## LOC_Os11g39670, serine--tRNA ligase, Oryza sativa

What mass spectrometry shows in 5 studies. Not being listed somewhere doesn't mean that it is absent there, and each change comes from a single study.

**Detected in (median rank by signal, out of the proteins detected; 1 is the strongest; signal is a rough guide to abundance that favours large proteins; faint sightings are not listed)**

leaf | no. 1100 of 4500 (4 studies, 710 to 2100)
leaf (Oryza sativa with Magnaporthe oryzae) | no. 920 of 2300 (1 study)
seedling | no. 1500 of 4200 (1 study)